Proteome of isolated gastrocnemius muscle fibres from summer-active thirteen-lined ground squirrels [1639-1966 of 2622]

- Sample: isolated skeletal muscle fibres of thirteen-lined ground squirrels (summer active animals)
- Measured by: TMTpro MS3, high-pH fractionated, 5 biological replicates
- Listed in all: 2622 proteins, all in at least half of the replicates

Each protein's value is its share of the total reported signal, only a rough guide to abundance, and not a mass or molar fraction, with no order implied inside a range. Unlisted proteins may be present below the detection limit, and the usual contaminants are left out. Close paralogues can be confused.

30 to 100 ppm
A0A287D6G7 (Cytosolic fatty-acid binding proteins domain-containing protein); A0A287D6Z2 (Titin); A0A287DGF9 (Isoform of A0A287DAK4, Immunoglobulin I-set domain-containing protein); ABCA5 (ATP binding cassette subfamily A member 5); ABCC1 (ABC-type glutathione-S-conjugate transporter); ABCC9 (ATP binding cassette subfamily C member 9); ABCD3 (ATP binding cassette subfamily D member 3); Abcf1 (ATP binding cassette subfamily F member 1); ABCF3 (ATP binding cassette subfamily F member 3); ABHD11 (Abhydrolase domain containing 11); ACO1 (Aconitase 1); ACSF3 (Acyl-CoA synthetase family member 3); ADAM10 (ADAM metallopeptidase domain 10); ADCY9 (Adenylate cyclase 9); ADPGK (ADP dependent glucokinase); Adprhl1 (ADP-ribosylhydrolase like 1); AGO2 (Protein argonaute-2); AIFM2 (Apoptosis inducing factor mitochondria associated 2); AIMP1 (Aminoacyl tRNA synthetase complex interacting multifunctional protein 1).
Aimp2 (Aminoacyl tRNA synthetase complex interacting multifunctional protein 2); AKR1A1 (Aldo-keto reductase family 1 member A1); AKT2 (non-specific serine/threonine protein kinase); ANK2 (Isoform of I3N5D5, Ankyrin 2); APLP2 (Amyloid beta precursor like protein 2); ARCN1 (Coatomer subunit delta); ARMC6 (Armadillo repeat containing 6); ASAH1 (ceramidase); ASB13 (Ankyrin repeat and SOCS box containing 13); ASNA1 (Guided entry of tail-anchored proteins factor 3, ATPase); ATG9A (Autophagy-related protein 9); ATL3 (Atlastin GTPase 3); ATP6V1C1 (V-type proton ATPase subunit C); BABAM2 (BRISC and BRCA1-A complex member 2); BCS1L (Mitochondrial chaperone BCS1); BLVRB (Biliverdin reductase B); BNIP1 (BCL2 interacting protein 1); Bola2b (BolA family member 2B); Btf3 (Basic transcription factor 3).
BVES (Blood vessel epicardial substance); C6orf136 (Chromosome 6 open reading frame 136); C8orf82 (Chromosome 8 open reading frame 82); CA2 (Carbonic anhydrase); CALCOCO1 (Calcium binding and coiled-coil domain 1); CAPRIN1 (Cell cycle associated protein 1); CARD19 (Caspase recruitment domain family member 19); CAST (Calpastatin); CBR4 (Carbonyl reductase 4); CCDC127 (Coiled-coil domain containing 127); CCDC51 (Coiled-coil domain containing 51); CCDC91 (Coiled-coil domain containing 91); CD300LG (CD300 molecule like family member g); CDS2 (Phosphatidate cytidylyltransferase); CHCHD5 (Coiled-coil-helix-coiled-coil-helix domain containing 5); CHMP4A (Charged multivesicular body protein 4A); CHMP6 (Charged multivesicular body protein 6); CLASP1 (Cytoplasmic linker associated protein 1); CLEC4G (C-type lectin domain family 4 member G).
CLTCL1 (Clathrin heavy chain); CMAS (N-acylneuraminate cytidylyltransferase); CMC1 (COX assembly mitochondrial protein); CMC2 (COX assembly mitochondrial protein); CNDP2 (Carnosine dipeptidase 2); CNP (2',3'-cyclic-nucleotide 3'-phosphodiesterase); COA7 (Cytochrome c oxidase assembly factor 7); COL14A1 (Collagen type XIV alpha 1 chain); COL1A2 (Collagen type I alpha 2 chain); COLEC12 (Collectin-12); COPG1 (Coatomer subunit gamma); COX6A2 (Cytochrome c oxidase subunit); COX6C (Cytochrome c oxidase subunit 6C); CTBP1 (C-terminal binding protein 1); CTNND1 (Catenin delta 1); DHDH (Dihydrodiol dehydrogenase); DNAAF5 (Dynein axonemal assembly factor 5); DNAJC10 (DnaJ homolog subfamily C member 10); DNASE1L1 (Deoxyribonuclease).
DNPEP (Aspartyl aminopeptidase); DPT (Dermatopontin); DSP (Desmoplakin); EFTUD2 (Elongation factor Tu GTP binding domain containing 2); EHD3 (EH domain containing 3); EIF3K (Eukaryotic translation initiation factor 3 subunit K); EIF4A3 (RNA helicase); ELP1 (Elongator complex protein 1); EMB (Embigin); EMD (Emerin); ENG (Endoglin); ERBIN (Erbb2 interacting protein); ERGIC1 (Endoplasmic reticulum-Golgi intermediate compartment protein); EXOC4 (Exocyst complex component Sec8); EXOC5 (Exocyst complex component 5); F11R (Junctional adhesion molecule A); FAM210A (Family with sequence similarity 210 member A); FASTKD2 (FAST kinase domains 2); FN3K (protein-ribulosamine 3-kinase).
FUS (FUS RNA binding protein); GBA (Glucosylceramidase); GCDH (Glutaryl-CoA dehydrogenase); GDE1 (Glycerophosphodiester phosphodiesterase 1); GFM2 (Ribosome-releasing factor 2, mitochondrial); GID8 (GID complex subunit 8 homolog); GNAI1 (G protein subunit alpha i1); GNAO1 (Isoform of I3MAB6, G protein subunit alpha o1); GNB4 (G protein subunit beta 4); GOLM2 (Cancer susceptibility 4); GPD1L (Glycerol-3-phosphate dehydrogenase); GSTK1 (Glutathione S-transferase kappa); GTF2I (General transcription factor IIi); GTPBP3 (GTP binding protein 3, mitochondrial); HDHD5 (Haloacid dehalogenase like hydrolase domain containing 5); HEBP1 (Heme binding protein 1); HEXB (Beta-hexosaminidase); HK1 (hexokinase); HNRNPL (Heterogeneous nuclear ribonucleoprotein L).
I3M3Q1 (Acidic nuclear phosphoprotein 32 family member E); I3MQN1 (PGAM family member 5, mitochondrial serine/threonine protein phosphatase); ICAM2 (Intercellular adhesion molecule 2); Igbp1 (Immunoglobulin binding protein 1); Ilf2 (Interleukin enhancer binding factor 2); INF2 (Inverted formin, FH2 and WH2 domain containing); INSR (Tyrosine-protein kinase receptor); ISCA1 (Iron-sulfur cluster assembly 1); ITGB6 (Integrin beta); ITIH1 (Inter-alpha-trypsin inhibitor heavy chain 1); KIF1C (Kinesin family member 1C); KNG1 (Kininogen 1); KPNA4 (Karyopherin subunit alpha 4); LGALSL (Galectin); LIPA (Lipase); Lipe (Hormone-sensitive lipase); Lmo7 (LIM domain 7); LNPK (Endoplasmic reticulum junction formation protein lunapark); LOC101958458 (T-cell-specific guanine nucleotide triphosphate-binding protein 1-like).
LOC101961777 (39S ribosomal protein L45, mitochondrial); LOC101963137 (Mitochondrial import receptor subunit TOM20 homolog); LOC101964456 (Ectonucleotide pyrophosphatase/phosphodiesterase family member 1); LOC101966270 (Tryptase alpha/beta-1-like); LOC101974834 (Vacuolar protein-sorting-associated protein 36); LRRC2 (Leucine rich repeat containing 2); LRRFIP1 (LRR binding FLII interacting protein 1); LRRFIP2 (Isoform of I3N0D3, LRR binding FLII interacting protein 2); LSM12 (LSM12 homolog); MAOA (Amine oxidase); MAPK14 (Mitogen-activated protein kinase 14); MAT2A (S-adenosylmethionine synthase); MBNL1 (Muscleblind like splicing regulator 1); MBP (Myelin basic protein); MCEE (Methylmalonyl-CoA epimerase); MRPL22 (39S ribosomal protein L22, mitochondrial); MRPL33 (39S ribosomal protein L33, mitochondrial); MRPL48 (Mitochondrial ribosomal protein L48); MRPL50 (39S ribosomal protein L50, mitochondrial).
MRPS12 (Mitochondrial ribosomal protein S12); MRPS18B (28S ribosomal protein S18b, mitochondrial); MRPS2 (Mitochondrial ribosomal protein S2); MRPS25 (Mitochondrial ribosomal protein S25); MRPS30 (Mitochondrial ribosomal protein S30); Mrps35 (Mitochondrial ribosomal protein S35); MSI2 (Musashi RNA binding protein 2); MTERF2 (Mitochondrial transcription termination factor 2); MYH7B (Myosin heavy chain 7B); MYL10 (Myosin light chain 10); NAA35 (N-alpha-acetyltransferase 35, NatC auxiliary subunit); Naca (Nascent polypeptide associated complex subunit alpha); Nars1 (asparagine--tRNA ligase); NAT10 (RNA cytidine acetyltransferase); NCALD (Neurocalcin delta); NCAM1 (Isoform of A0A287D5Z5, Neural cell adhesion molecule 1); NCSTN (Nicastrin); NDUFAF2 (NADH:ubiquinone oxidoreductase complex assembly factor 2); NEFM (Neurofilament medium).
NLN (Neurolysin); NOP58 (NOP58 ribonucleoprotein); NUDC (Nuclear migration protein nudC); NUDT16 (U8 snoRNA-decapping enzyme); NUDT9 (Nudix hydrolase 9); NUP210 (Nucleoporin 210); NUP93 (Nuclear pore complex protein Nup93); NUTF2 (Nuclear transport factor 2); Odr4 (Protein odr-4 homolog); OSBPL6 (Oxysterol-binding protein); OTUB1 (Ubiquitin thioesterase); PABPN1 (Poly(A) binding protein nuclear 1); PAICS (PurE domain-containing protein); PARS2 (proline--tRNA ligase); PCMTD1 (Protein-L-isoaspartate (D-aspartate) O-methyltransferase domain containing 1); PDLIM7 (Isoform of I3N7M9, PDZ and LIM domain 7); Pebp1 (Phosphatidylethanolamine binding protein 1); PFAS (phosphoribosylformylglycinamidine synthase); PFKL (ATP-dependent 6-phosphofructokinase).
PFN2 (Profilin); PGAM1 (Phosphoglycerate mutase); Pgp (Phosphoglycolate phosphatase); PIGT (Phosphatidylinositol glycan anchor biosynthesis class T); PLCD4 (Phosphoinositide phospholipase C); PLP1 (Proteolipid protein 1); PLXNB2 (Plexin B2); PNPT1 (polyribonucleotide nucleotidyltransferase); PPM1G (Protein phosphatase, Mg2+/Mn2+ dependent 1G); PPP1CA (Serine/threonine-protein phosphatase); PPP1R27 (Protein phosphatase 1 regulatory subunit 27); PPP2R5B (Serine/threonine-protein phosphatase 2A 56 kDa regulatory subunit); PPP6R2 (Protein phosphatase 6 regulatory subunit 2); PPT1 (Palmitoyl-protein thioesterase 1); PRMT1 (Protein arginine methyltransferase 1); PRMT5 (Protein arginine N-methyltransferase 5); PSMD5 (26S proteasome non-ATPase regulatory subunit 5); PSME3 (Proteasome activator subunit 3); PSME4 (Proteasome activator subunit 4).
PTPMT1 (Isoform of I3MX43, Protein tyrosine phosphatase mitochondrial 1); RAB2B (RAB2B, member RAS oncogene family); RAB3D (Ras-related protein Rab-3); Rabggtb (Geranylgeranyl transferase type-2 subunit beta); RALB (RAS like proto-oncogene B); RBM8A (RNA-binding protein 8A); RCC1 (Regulator of chromosome condensation 1); Rps27 (40S ribosomal protein S27); RUSF1 (RUS family member 1); S100A6 (Protein S100); SARS1 (serine--tRNA ligase); SARS2 (serine--tRNA ligase); SCN4A (Sodium channel protein); SEC22B (Vesicle-trafficking protein SEC22b); Sec24c (SEC24 homolog C, COPII coat complex component); SEC31A (SEC31 homolog A, COPII coat complex component); SEC61A2 (SEC61 translocon alpha 2 subunit); SEC62 (Translocation protein SEC62); SELENOK (Selenoprotein K).
SEPTIN2 (Septin); SF3B1 (Splicing factor 3b subunit 1); SF3B2 (Splicing factor 3b subunit 2); SH3BGRL (SH3 domain-binding glutamic acid-rich-like protein); SH3GLB2 (SH3 domain containing GRB2 like, endophilin B2); SLC12A4 (Solute carrier family 12 member 4); SLC25A10 (Solute carrier family 25 member 10); SLC25A25 (Solute carrier family 25 member 25); SLC37A4 (Solute carrier family 37 member 4); Slc3a2 (Solute carrier family 3 member 2); SLC4A1 (Anion exchange protein); SLIRP (SRA stem-loop interacting RNA binding protein); SMAD4 (Mothers against decapentaplegic homolog); SMPD4 (Sphingomyelin phosphodiesterase 4); SMYD5 (Histone-lysine N-trimethyltransferase SMYD5); SNF8 (Vacuolar-sorting protein SNF8); SNRPN (Small nuclear ribonucleoprotein-associated protein); SNX1 (Sorting nexin-1); SPART (Spartin).
SSB (Small RNA binding exonuclease protection factor La); STAT1 (Signal transducer and activator of transcription); STX18 (Syntaxin-18); Syne1 (Spectrin repeat containing nuclear envelope protein 1); SYP (Synaptophysin); TANGO2 (Transport and golgi organization 2 homolog); TBC1D17 (TBC1 domain family member 17); TEX264 (Testis expressed 264, ER-phagy receptor); Tgoln2 (Trans-golgi network protein 2); THBS4 (Thrombospondin 4); TIMM10B (Mitochondrial import inner membrane translocase subunit); TIMM8A (Mitochondrial import inner membrane translocase subunit); TMED2 (Transmembrane p24 trafficking protein 2); TMEM63B (Transmembrane protein 63B); TMOD3 (Tropomodulin 2); TMPO (Thymopoietin); Tnpo1 (Transportin 1); TNPO2 (Isoform of I3M8V1, Transportin 2); TNPO3 (Transportin 3).
TOR1A (Torsin); TRAPPC3 (Trafficking protein particle complex subunit); TSN (Translin); TUBB2A (Tubulin beta chain); TUBGCP2 (Gamma-tubulin complex component); UBA3 (NEDD8-activating enzyme E1 catalytic subunit); UBA6 (E1 ubiquitin-activating enzyme); Ube2d3 (Ubiquitin conjugating enzyme E2 D3); UBE2O (Ubiquitin conjugating enzyme E2 O); Ube3c (HECT-type E3 ubiquitin transferase); UBXN1 (UBX domain protein 1); UHRF1BP1 (UHRF1 binding protein 1); UHRF1BP1L (UHRF1 binding protein 1 like); UPF1 (UPF1 RNA helicase and ATPase); UTRN (Utrophin); VLDLR (Very low density lipoprotein receptor); VPS11 (Vacuolar protein sorting-associated protein 11 homolog); VPS25 (Vacuolar protein-sorting-associated protein 25); VPS4A (vesicle-fusing ATPase).

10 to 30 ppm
ACAD8 (Acyl-CoA dehydrogenase family member 8); ACLY (ATP-citrate synthase); AKAP1 (A-kinase anchoring protein 1); ALG11 (GDP-Man:Man(3)GlcNAc(2)-PP-Dol alpha-1,2-mannosyltransferase); ALG2 (Alpha-1,3/1,6-mannosyltransferase ALG2); ARPC5L (Actin-related protein 2/3 complex subunit 5); Atp1b3 (Sodium/potassium-transporting ATPase subunit beta); C4a (Complement C4A (Rodgers blood group)); CDC37 (Hsp90 co-chaperone Cdc37); CERT1 (Ceramide transfer protein); CLCN1 (Chloride voltage-gated channel 1); Cnbp (CCHC-type zinc finger nucleic acid binding protein); DPP7 (Dipeptidyl peptidase 7); EIF2A (Eukaryotic translation initiation factor 2A); EMC4 (ER membrane protein complex subunit 4); FOXRED1 (FAD dependent oxidoreductase domain containing 1); GAPVD1 (GTPase activating protein and VPS9 domains 1); GRHPR (Glyoxylate and hydroxypyruvate reductase); HOMER2 (Homer scaffold protein 2); I3MV02 (Ribosomal protein L9 domain-containing protein); ILF3 (Interleukin enhancer binding factor 3); LARS2 (leucine--tRNA ligase); LDHD (Lactate dehydrogenase D); LRRC14B (Leucine rich repeat containing 14B); MACROH2A2 (Core histone macro-H2A); MARCHF5 (Membrane associated ring-CH-type finger 5); MCAT (Malonyl-CoA-acyl carrier protein transacylase).
MFAP2 (Microfibril associated protein 2); MTX3 (Metaxin); MYORG (Myogenesis regulating glycosidase (putative)); NDUFAF5 (NADH:ubiquinone oxidoreductase complex assembly factor 5); NOP56 (NOP56 ribonucleoprotein); PALS2 (Membrane palmitoylated protein 6); RABGEF1 (RAB guanine nucleotide exchange factor 1); SLC27A4 (Solute carrier family 27 member 4); SRP9 (Signal recognition particle 9 kDa protein); SUB1 (Activated RNA polymerase II transcriptional coactivator p15); TM9SF1 (Transmembrane 9 superfamily member); TPD52L1 (TPD52 like 1); UAP1L1 (UDP-N-acetylglucosamine pyrophosphorylase 1 like 1); UBL4A (Ubiquitin-like protein 4A); VPS33B (VPS33B late endosome and lysosome associated); VPS52 (Vacuolar protein sorting-associated protein 52 homolog).